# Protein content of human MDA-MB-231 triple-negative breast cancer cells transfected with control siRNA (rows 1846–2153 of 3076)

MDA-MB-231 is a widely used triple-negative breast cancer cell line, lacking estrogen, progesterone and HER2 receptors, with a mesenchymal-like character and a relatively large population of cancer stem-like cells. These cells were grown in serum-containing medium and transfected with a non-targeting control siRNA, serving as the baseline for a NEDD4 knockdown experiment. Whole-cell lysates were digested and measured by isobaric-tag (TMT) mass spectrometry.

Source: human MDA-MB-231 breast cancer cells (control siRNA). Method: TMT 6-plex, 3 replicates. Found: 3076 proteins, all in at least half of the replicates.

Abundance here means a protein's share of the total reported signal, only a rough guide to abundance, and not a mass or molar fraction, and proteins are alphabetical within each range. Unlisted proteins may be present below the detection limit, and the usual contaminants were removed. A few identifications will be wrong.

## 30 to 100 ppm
Multidrug resistance-associated protein 1 (ABCC1) [P33527]; ATP-binding cassette sub-family D member 3 (ABCD3) [P28288]; Lysophosphatidylserine lipase ABHD12 (ABHD12) [Q8N2K0]; Abl interactor 1 (ABI1) [Q8IZP0]; 3-ketoacyl-CoA thiolase, peroxisomal (ACAA1) [P09110]; Disintegrin and metalloproteinase domain-containing protein 15 (ADAM15) [Q13444]; ADP-ribosylhydrolase ARH3 (ADPRS) [Q9NX46]; Arf-GAP domain and FG repeat-containing protein 1 (AGFG1) [P52594]; Type-1 angiotensin II receptor-associated protein (AGTRAP) [Q6RW13]; S-adenosylhomocysteine hydrolase-like protein 1 (AHCYL1) [O43865].
Aldehyde dehydrogenase X, mitochondrial (ALDH1B1) [P30837]; AP-3 complex subunit beta-1 (AP3B1) [O00203]; Brefeldin A-inhibited guanine nucleotide-exchange protein 2 (ARFGEF2) [Q9Y6D5]; Rho GTPase-activating protein 18 (ARHGAP18) [Q8N392]; Rho guanine nucleotide exchange factor 7 (ARHGEF7) [Q14155]; E3 ubiquitin-protein ligase ARIH2 (ARIH2) [O95376]; Armadillo repeat-containing protein 6 (ARMC6) [Q6NXE6]; cAMP-regulated phosphoprotein 19 (ARPP19) [P56211]; V-type proton ATPase subunit E 1 (ATP6V1E1) [P36543]; V-type proton ATPase subunit F (ATP6V1F) [Q16864].
Ataxin-2 (ATXN2) [Q99700]; Tyrosine-protein kinase BAZ1B (BAZ1B) [Q9UIG0]; Pre-mRNA-splicing factor SPF27 (BCAS2) [O75934]; Branched-chain-amino-acid aminotransferase, mitochondrial (BCAT2) [O15382]; Dehydrogenase/reductase SDR family member 6 (BDH2) [Q9BUT1]; Phospholipid transfer protein C2CD2L (C2CD2L) [O14523]; C2 domain-containing protein 5 (C2CD5) [Q86YS7]; Coiled-coil domain-containing protein 137 (CCDC137) [Q6PK04]; Coiled-coil domain-containing protein 50 (CCDC50) [Q8IVM0]; G2/mitotic-specific cyclin-B1 (CCNB1) [P14635].
Cell division cycle protein 20 homolog (CDC20) [Q12834]; CDK5 regulatory subunit-associated protein 3 (CDK5RAP3) [Q96JB5]; CCAAT/enhancer-binding protein zeta (CEBPZ) [Q03701]; Centrin-2 (CETN2) [P41208]; Chromosome alignment-maintaining phosphoprotein 1 (CHAMP1) [Q96JM3]; Charged multivesicular body protein 2b (CHMP2B) [Q9UQN3]; Chromatin target of PRMT1 protein (CHTOP) [Q9Y3Y2]; Probable cytosolic iron-sulfur protein assembly protein CIAO1 (CIAO1) [O76071]; Protein CIP2A (CIP2A) [Q8TCG1]; CDGSH iron-sulfur domain-containing protein 1 (CISD1) [Q9NZ45].
H(+)/Cl(-) exchange transporter 3 (CLCN3) [P51790]; Mitochondrial disaggregase (CLPB) [Q9H078]; 2',3'-cyclic-nucleotide 3'-phosphodiesterase (CNP) [P09543]; Protein canopy homolog 2 (CNPY2) [Q9Y2B0]; Cytochrome c oxidase assembly factor 4 homolog, mitochondrial (COA4) [Q9NYJ1]; COMM domain-containing protein 1 (COMMD1) [Q8N668]; COP9 signalosome complex subunit 6 (COPS6) [Q7L5N1]; COP9 signalosome complex subunit 7a (COPS7A) [Q9UBW8]; Casein kinase I isoform alpha (CSNK1A1) [P48729]; Cleavage stimulation factor subunit 1 (CSTF1) [Q05048].
Cleavage stimulation factor subunit 3 (CSTF3) [Q12996]; Cathepsin B (CTSB) [P07858]; Dynactin subunit 4 (DCTN4) [Q9UJW0]; Dynactin subunit 6 (DCTN6) [O00399]; dCTP pyrophosphatase 1 (DCTPP1) [Q9H773]; ATP-dependent RNA helicase DDX54 (DDX54) [Q8TDD1]; ATP-dependent RNA helicase DDX55 (DDX55) [Q8NHQ9]; ATP-dependent RNA helicase DHX29 (DHX29) [Q7Z478]; Exosome complex exonuclease RRP44 (DIS3) [Q9Y2L1]; DnaJ homolog subfamily A member 3, mitochondrial (DNAJA3) [Q96EY1].
DnaJ homolog subfamily B member 12 (DNAJB12) [Q9NXW2]; DnaJ homolog subfamily C member 2 (DNAJC2) [Q99543]; Dedicator of cytokinesis protein 7 (DOCK7) [Q96N67]; Dihydropyrimidine dehydrogenase [NADP(+)] (DPYD) [Q12882]; Dr1-associated corepressor (DRAP1) [Q14919]; Desmoplakin (DSP) [P15924]; Cytoplasmic dynein 1 light intermediate chain 2 (DYNC1LI2) [O43237]; Enoyl-CoA delta isomerase 2 (ECI2) [O75521]; Probable RNA-binding protein EIF1AD (EIF1AD) [Q8N9N8]; Translation initiation factor eIF2B subunit gamma (EIF2B3) [Q9NR50].
Eukaryotic initiation factor 4A-II (EIF4A2) [Q14240]; RNA polymerase II elongation factor ELL (ELL) [P55199]; Elongin-A (ELOA) [Q14241]; ER membrane protein complex subunit 4 (EMC4) [Q5J8M3]; ER membrane protein complex subunit 8 (EMC8) [O43402]; Ephrin type-B receptor 2 (EPHB2) [P29323]; Epoxide hydrolase 1 (EPHX1) [P07099]; Erbin (ERBIN) [Q96RT1]; ESF1 homolog (ESF1) [Q9H501]; Exocyst complex component 5 (EXOC5) [O00471].
Exosome complex component RRP42 (EXOSC7) [Q15024]; Histone-lysine N-methyltransferase EZH2 (EZH2) [Q15910]; Oxaloacetate tautomerase FAHD2A, mitochondrial (FAHD2A/FAHD2B) [Q96GK7]; Protein FAM98A (FAM98A) [Q8NCA5]; Glutamate--cysteine ligase regulatory subunit (GCLM) [P48507]; Gem-associated protein 4 (GEMIN4) [P57678]; Elongation factor G, mitochondrial (GFM1) [Q96RP9]; GRB10-interacting GYF protein 2 (GIGYF2) [Q6Y7W6]; Beta-galactosidase (GLB1) [P16278]; Mannose-1-phosphate guanylyltransferase regulatory subunit alpha (GMPPA) [Q96IJ6].
Nucleolar GTP-binding protein 2 (GNL2) [Q13823]; Golgin subfamily A member 2 (GOLGA2) [Q08379]; Golgi integral membrane protein 4 (GOLIM4) [O00461]; Golgi phosphoprotein 3 (GOLPH3) [Q9H4A6]; G patch domain-containing protein 4 (GPATCH4) [Q5T3I0]; G patch domain-containing protein 8 (GPATCH8) [Q9UKJ3]; G-patch domain and KOW motifs-containing protein (GPKOW) [Q92917]; Transcription initiation factor IIB (GTF2B) [Q00403]; General transcription factor IIF subunit 1 (GTF2F1) [P35269]; General transcription factor II-I (GTF2I) [P78347].
Histone H2B type 2-E (H2BC21/H2BC3/H2BC17/…) [Q16778]; HEAT repeat-containing protein 6 (HEATR6) [Q6AI08]; Protein HEXIM1 (HEXIM1) [O94992]; High mobility group protein HMGI-C (HMGA2) [P52926]; Non-histone chromosomal protein HMG-14 (HMGN1) [P05114]; Heterogeneous nuclear ribonucleoprotein L-like (HNRNPLL) [Q8WVV9]; Very-long-chain 3-oxoacyl-CoA reductase (HSD17B12) [Q53GQ0]; 17S U2 SnRNP complex component HTATSF1 (HTATSF1) [O43719]; Isocitrate dehydrogenase [NADP] cytoplasmic (IDH1) [O75874]; Isocitrate dehydrogenase [NAD] subunit beta, mitochondrial (IDH3B) [O43837].
Interferon-induced 35 kDa protein (IFI35) [P80217]; Interferon-induced transmembrane protein 3 (IFITM3/IFITM1/IFITM2) [Q01628]; Insulin-like growth factor 2 mRNA-binding protein 2 (IGF2BP2) [Q9Y6M1]; Insulin-like growth factor-binding protein 7 (IGFBP7) [Q16270]; Interleukin-1 beta (IL1B) [P01584]; 2-hydroxyacyl-CoA lyase 2 (ILVBL) [A1L0T0]; Inner centromere protein (INCENP) [Q9NQS7]; Probable E3 ubiquitin-protein ligase IRF2BPL (IRF2BPL) [Q9H1B7]; Inosine triphosphate pyrophosphatase (ITPA) [Q9BY32]; Isovaleryl-CoA dehydrogenase, mitochondrial (IVD) [P26440].
Junction plakoglobin (JUP) [P14923]; KH domain-containing, RNA-binding, signal transduction-associated protein 3 (KHDRBS3) [O75525]; Kinesin-like protein KIF3A (KIF3A) [Q9Y496]; Kynurenine--oxoglutarate transaminase 3 (KYAT3) [Q6YP21]; Laminin subunit beta-1 (LAMB1) [P07942]; Ribosomal biogenesis protein LAS1L (LAS1L) [Q9Y4W2]; Legumain (LGMN) [Q99538]; Protein LSM12 (LSM12) [Q3MHD2]; Protein LSM14 homolog B (LSM14B) [Q9BX40]; Luc7-like protein 3 (LUC7L3) [O95232].
Acyl-protein thioesterase 2 (LYPLA2) [O95372]; MAP7 domain-containing protein 3 (MAP7D3) [Q8IWC1]; Myelin basic protein (MBP) [P02686]; Mediator of DNA damage checkpoint protein 1 (MDC1) [Q14676]; NADP-dependent malic enzyme (ME1) [P48163]; CDK-activating kinase assembly factor MAT1 (MNAT1) [P51948]; Mannosyl-oligosaccharide glucosidase (MOGS) [Q13724]; Helicase MOV-10 (MOV10) [Q9HCE1]; 3-mercaptopyruvate sulfurtransferase (MPST) [P25325]; Large ribosomal subunit protein uL2m (MRPL2) [Q5T653].
Large ribosomal subunit protein bL20m (MRPL20) [Q9BYC9]; Large ribosomal subunit protein mL37 (MRPL37) [Q9BZE1]; Large ribosomal subunit protein mL41 (MRPL41) [Q8IXM3]; Small ribosomal subunit protein uS17m (MRPS17) [Q9Y2R5]; Large ribosomal subunit protein mL65 (MRPS30) [Q9NP92]; Ribosome-recycling factor, mitochondrial (MRRF) [Q96E11]; mRNA turnover protein 4 homolog (MRTO4) [Q9UKD2]; Protein misato homolog 1 (MSTO1) [Q9BUK6]; Mitochondrial carrier homolog 2 (MTCH2) [Q9Y6C9]; Monofunctional C1-tetrahydrofolate synthase, mitochondrial (MTHFD1L) [Q6UB35].
Unconventional myosin-Ie (MYO1E) [Q12965]; N-alpha-acetyltransferase 35, NatC auxiliary subunit (NAA35) [Q5VZE5]; Nuclear cap-binding protein subunit 1 (NCBP1) [Q09161]; BOS complex subunit NCLN (NCLN) [Q969V3]; Nuclear receptor coactivator 5 (NCOA5) [Q9HCD5]; Kinetochore protein NDC80 homolog (NDC80) [O14777]; Protein NDRG1 (NDRG1) [Q92597]; NADH dehydrogenase [ubiquinone] 1 alpha subcomplex subunit 2 (NDUFA2) [O43678]; NADH dehydrogenase [ubiquinone] 1 alpha subcomplex subunit 5 (NDUFA5) [Q16718]; NADH dehydrogenase [ubiquinone] 1 alpha subcomplex subunit 9, mitochondrial (NDUFA9) [Q16795].
NADH dehydrogenase [ubiquinone] 1 alpha subcomplex assembly factor 2 (NDUFAF2) [Q8N183]; NADH dehydrogenase [ubiquinone] flavoprotein 2, mitochondrial (NDUFV2) [P19404]; Negative elongation factor E (NELFE) [P18615]; Ribosome quality control complex subunit NEMF (NEMF) [O60524]; Nuclear factor of activated T-cells, cytoplasmic 2 (NFATC2) [Q13469]; Nuclear factor NF-kappa-B p105 subunit (NFKB1) [P19838]; Nuclear factor NF-kappa-B p100 subunit (NFKB2) [Q00653]; NF-X1-type zinc finger protein NFXL1 (NFXL1) [Q6ZNB6]; Nucleoside diphosphate kinase homolog 7 (NME7) [Q9Y5B8]; Nucleolar complex protein 2 homolog (NOC2L) [Q9Y3T9].
Nucleolar complex protein 3 homolog (NOC3L) [Q8WTT2]; Nucleolar MIF4G domain-containing protein 1 (NOM1) [Q5C9Z4]; Neurogranin (NRGN) [Q92686]; Ribosome biogenesis protein NSA2 homolog (NSA2) [O95478]; ADP-ribose pyrophosphatase, mitochondrial (NUDT9) [Q9BW91]; FMR1-interacting protein NUFIP2 (NUFIP2) [Q7Z417]; Nuclear pore complex protein Nup50 (NUP50) [Q9UKX7]; NTF2-related export protein 1 (NXT1/NXT2) [Q9UKK6]; ADP-ribose glycohydrolase OARD1 (OARD1) [Q9Y530]; Osteoclast-stimulating factor 1 (OSTF1) [Q92882].
Phosphofurin acidic cluster sorting protein 1 (PACS1) [Q6VY07]; Mitochondrial import inner membrane translocase subunit TIM16 (PAM16) [Q9Y3D7]; Alpha-parvin (PARVA) [Q9NVD7]; Programmed cell death protein 6 (PDCD6) [O75340]; PDZ and LIM domain protein 4 (PDLIM4) [P50479]; Profilin-2 (PFN2) [P35080]; PHD finger protein 6 (PHF6) [Q8IWS0]; Pleckstrin homology-like domain family A member 1 (PHLDA1) [Q8WV24]; 14 kDa phosphohistidine phosphatase (PHPT1) [Q9NRX4]; Peptidyl-prolyl cis-trans isomerase NIMA-interacting 1 (PIN1) [Q13526].
Putative phospholipase B-like 2 (PLBD2) [Q8NHP8]; 1-phosphatidylinositol 4,5-bisphosphate phosphodiesterase gamma-1 (PLCG1) [P19174]; 5'-3' exonuclease PLD3 (PLD3) [Q8IV08]; Procollagen-lysine,2-oxoglutarate 5-dioxygenase 1 (PLOD1) [Q02809]; Mitochondrial-processing peptidase subunit beta (PMPCB) [O75439]; Peptidyl-prolyl cis-trans isomerase C (PPIC) [P45877]; Peptidyl-prolyl cis-trans isomerase E (PPIE) [Q9UNP9]; Serine/threonine-protein phosphatase PP1-beta catalytic subunit (PPP1CB) [P62140]; Serine/threonine-protein phosphatase 1 regulatory subunit 10 (PPP1R10) [Q96QC0]; Serine/threonine-protein phosphatase 6 regulatory subunit 1 (PPP6R1) [Q9UPN7].
Protein arginine N-methyltransferase 3 (PRMT3) [O60678]; Protein arginine N-methyltransferase 9 (PRMT9) [Q6P2P2]; Proteasome inhibitor PI31 subunit (PSMF1) [Q92530]; Small ribosomal subunit protein mS39 (PTCD3) [Q96EY7]; Prostaglandin E synthase 2 (PTGES2) [Q9H7Z7]; Prostaglandin G/H synthase 2 (PTGS2) [P35354]; Serine/threonine-protein phosphatase 2A activator (PTPA) [Q15257]; Tyrosine-protein phosphatase non-receptor type 12 (PTPN12) [Q05209]; Tyrosine-protein phosphatase non-receptor type 2 (PTPN2) [P17706]; Pumilio homolog 1 (PUM1) [Q14671].
Transcriptional regulator protein Pur-beta (PURB) [Q96QR8]; Ras-related protein Rab-8B (RAB8B) [Q92930]; Ras-related protein Ral-A (RALA) [P11233]; Ras-related protein Rap-2b (RAP2B/RAP2A) [P61225]; RNA-binding protein 12 (RBM12) [Q9NTZ6]; RNA-binding protein 28 (RBM28) [Q9NW13]; RNA-binding protein 4B (RBM4B/RBM4) [Q9BQ04]; RNA binding motif protein, X-linked-like-1 (RBMXL1) [Q96E39]; RAB11-binding protein RELCH (RELCH) [Q9P260]; Protein RER1 (RER1) [O15258].
All-trans-retinol 13,14-reductase (RETSAT) [Q6NUM9]; 2-iminobutanoate/2-iminopropanoate deaminase (RIDA) [P52758]; Ribonuclease H2 subunit B (RNASEH2B) [Q5TBB1]; E3 ubiquitin-protein ligase RNF114 (RNF114) [Q9Y508]; E3 ubiquitin-protein ligase BRE1B (RNF40) [O75150]; RNA-binding protein with serine-rich domain 1 (RNPS1) [Q15287]; RNA-binding protein RO60 (RO60) [P10155]; Oxygen-regulated protein 1 (RP1) [P56715]; Replication protein A 14 kDa subunit (RPA3) [P35244]; Large ribosomal subunit protein P1 (RPLP1) [P05386].
Regulation of nuclear pre-mRNA domain-containing protein 1A (RPRD1A) [Q96P16]; Remodeling and spacing factor 1 (RSF1) [Q96T23]; Probable ribosome biogenesis protein RLP24 (RSL24D1) [Q9UHA3]; Reticulon-1 (RTN1) [Q16799]; RUN and FYVE domain-containing protein 1 (RUFY1) [Q96T51]; Protein S100-A10 (S100A10) [P60903]; Protein S100-A4 (S100A4) [P26447]; Protein SAAL1 (SAAL1) [Q96ER3]; Phosphatidylinositol-3-phosphatase SAC1 (SACM1L) [Q9NTJ5]; Small COPII coat GTPase SAR1B (SAR1B) [Q9Y6B6].
SR-related and CTD-associated factor 4 (SCAF4) [O95104]; Secretory carrier-associated membrane protein 3 (SCAMP3) [O14828]; Secretory carrier-associated membrane protein 4 (SCAMP4) [Q969E2]; Lysosome membrane protein 2 (SCARB2) [Q14108]; Short coiled-coil protein (SCOC) [Q9UIL1]; Protein transport protein Sec16A (SEC16A) [O15027]; SEC23-interacting protein (SEC23IP) [Q9Y6Y8]; Small EDRK-rich factor 2 (SERF2) [P84101]; Splicing factor 3B subunit 4 (SF3B4) [Q15427]; Sphingosine-1-phosphate phosphatase 1 (SGPP1) [Q9BX95].
SLC35A4 upstream open reading frame protein (SLC35A4) [L0R6Q1]; Survival motor neuron protein (SMN1) [Q16637]; Survival of motor neuron-related-splicing factor 30 (SMNDC1) [O75940]; Synaptosomal-associated protein 29 (SNAP29) [O95721]; U2 small nuclear ribonucleoprotein A' (SNRPA1) [P09661]; Sorting nexin-6 (SNX6) [Q9UNH7]; Sorting nexin-9 (SNX9) [Q9Y5X1]; Signal peptidase complex subunit 3 (SPCS3) [P61009]; Signal recognition particle 19 kDa protein (SRP19) [P09132]; Serine/arginine-rich splicing factor 11 (SRSF11) [Q05519].
Serine/arginine-rich splicing factor 5 (SRSF5) [Q13243]; Signal transducing adapter molecule 1 (STAM) [Q92783]; Stomatin (STOM) [P27105]; Syntaxin-4 (STX4) [Q12846]; Transcription elongation factor SPT4 (SUPT4H1) [P63272]; Transcription elongation factor SPT5 (SUPT5H) [O00267]; Surfeit locus protein 4 (SURF4) [O15260]; Surfeit locus protein 6 (SURF6) [O75683]; Tax1-binding protein 1 (TAX1BP1) [Q86VP1]; Tax1-binding protein 3 (TAX1BP3) [O14907].
Tubulin-specific chaperone E (TBCE) [Q15813]; Transducin beta-like protein 3 (TBL3) [Q12788]; Tyrosyl-DNA phosphodiesterase 1 (TDP1) [Q9NUW8]; Transmembrane 9 superfamily member 2 (TM9SF2) [Q99805]; Transmembrane emp24 domain-containing protein 7 (TMED7) [Q9Y3B3]; Cell cycle control protein 50A (TMEM30A) [Q9NV96]; TATA element modulatory factor (TMF1) [P82094]; Protein disulfide-isomerase TMX3 (TMX3) [Q96JJ7]; Transportin-3 (TNPO3) [Q9Y5L0]; Mitochondrial import receptor subunit TOM6 homolog (TOMM6) [Q96B49].
Torsin-1A-interacting protein 2 (TOR1AIP2) [Q8NFQ8]; Cellular tumor antigen p53 (TP53) [P04637]; Thyroid receptor-interacting protein 6 (TRIP6) [Q15654]; tRNA (guanine(26)-N(2))-dimethyltransferase (TRMT1) [Q9NXH9]; tRNA (adenine(58)-N(1))-methyltransferase non-catalytic subunit TRM6 (TRMT6) [Q9UJA5]; tRNA-splicing endonuclease subunit Sen34 (TSEN34) [Q9BSV6]; U5 small nuclear ribonucleoprotein TSSC4 (TSSC4) [Q9Y5U2]; Tetratricopeptide repeat protein 38 (TTC38) [Q5R3I4]; Titin (TTN) [Q8WZ42]; Ubiquitin conjugation factor E4 B (UBE4B) [O95155].
UBX domain-containing protein 7 (UBXN7) [O94888]; Ubiquitin carboxyl-terminal hydrolase 10 (USP10) [Q14694]; Vesicle transport through interaction with t-SNAREs homolog 1A (VTI1A) [Q96AJ9]; Vesicle transport through interaction with t-SNAREs homolog 1B (VTI1B) [Q9UEU0]; Wings apart-like protein homolog (WAPL) [Q7Z5K2]; Ribosome biogenesis protein WDR12 (WDR12) [Q9GZL7]; WD repeat-containing protein 36 (WDR36) [Q8NI36]; WD repeat-containing protein 5 (WDR5) [P61964]; Methylosome protein WDR77 (WDR77) [Q9BQA1]; Wolframin (WFS1) [O76024].
Exportin-7 (XPO7) [Q9UIA9]; DNA repair protein XRCC1 (XRCC1) [P18887]; Splicing factor YJU2 (YJU2) [Q9BW85]; Zinc finger CCCH domain-containing protein 18 (ZC3H18) [Q86VM9]; Zinc finger CCCH domain-containing protein 4 (ZC3H4) [Q9UPT8]; Zinc finger CCCH-type antiviral protein 1 (ZC3HAV1) [Q7Z2W4]; BUB3-interacting and GLEBS motif-containing protein ZNF207 (ZNF207) [O43670]; NFX1-type zinc finger-containing protein 1 (ZNFX1) [Q9P2E3].